## Uncharacterized protein (CTHT_0043130) in Chaetomium thermophilum

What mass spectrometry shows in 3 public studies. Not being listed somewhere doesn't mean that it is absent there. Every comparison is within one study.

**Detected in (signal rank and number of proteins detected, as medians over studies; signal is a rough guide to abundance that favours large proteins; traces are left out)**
  mycelium — no. 110 of 3700 (1 study)
  cultured cells — no. 270 of 5000 (1 study)

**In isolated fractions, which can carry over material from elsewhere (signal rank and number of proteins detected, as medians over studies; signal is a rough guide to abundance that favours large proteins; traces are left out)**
  cultured cells, high-molecular-weight SEC fractions — no. 160 of 3000 (1 study)